Title: Capping actin protein, gelsolin like (CAPG), Macaca fascicularis

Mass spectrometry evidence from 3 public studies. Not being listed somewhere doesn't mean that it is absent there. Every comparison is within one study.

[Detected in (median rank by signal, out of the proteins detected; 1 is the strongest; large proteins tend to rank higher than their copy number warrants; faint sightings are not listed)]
• spinal cord: rank 1000 of 5200 (1 study)
• sperm: rank 1000 of 1500 (1 study)
• cerebral cortex: rank 3400 of 5300 (1 study)

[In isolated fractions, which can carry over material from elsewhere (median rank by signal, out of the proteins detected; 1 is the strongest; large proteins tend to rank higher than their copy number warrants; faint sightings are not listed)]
• cerebral cortex, synaptosomes: rank 2200 of 7900 (1 study)